**Valyl-Methionine**

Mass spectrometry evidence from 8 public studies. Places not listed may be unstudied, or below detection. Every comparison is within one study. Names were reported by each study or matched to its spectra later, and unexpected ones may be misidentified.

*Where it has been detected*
* feces (Homo sapiens) — 2 studies
* cultured cells (Eggerthella lenta) — 1 study
* cultured cells (Fusobacterium nucleatum) — 1 study
* jejunum lumen (Homo sapiens) — 1 study
* A549 cells (Homo sapiens) — 1 study
* A549 cells (Homo sapiens with Rickettsia parkeri) — 1 study
* cecal contents (Mus musculus) — 1 study
* cecal contents (Mus musculus with Eggerthella lenta) — 1 study
* large intestine contents (Mus musculus) — 1 study
* large intestine contents (Mus musculus with Eggerthella lenta) — 1 study
* small intestine contents (Mus musculus) — 1 study
* small intestine contents (Mus musculus with Eggerthella lenta) — 1 study
* small intestine lumen (microbial community with Homo sapiens) — 1 study
* stool (microbial community with Homo sapiens) — 1 study
* feces (microbial community with Homo sapiens) — 1 study

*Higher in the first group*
* age 2 months vs birth [feces of infants and young children]: 2.9-fold (n=40)
* age 6 months vs birth [feces of infants and young children]: 3.8-fold (n=40)
* age 24 months vs birth [feces of infants and young children]: 4.9-fold (n=40)

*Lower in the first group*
* 48 h vs 6 h of growth in BHI-R medium [anaerobic liquid cultures of Eggerthella lenta (cells and medium)]: 1.7-fold (n=3)
* 48 h vs 6 h of growth in CHG-R medium [anaerobic liquid cultures of Eggerthella lenta (cells and medium)]: 2.2-fold (n=3)
* 48 h vs 6 h of growth in Gifu-R medium [anaerobic liquid cultures of Eggerthella lenta (cells and medium)]: 1.5-fold (n=3)
* 48 h vs 6 h of growth in Mega-R medium [anaerobic liquid cultures of Eggerthella lenta (cells and medium)]: 1.7-fold (n=3)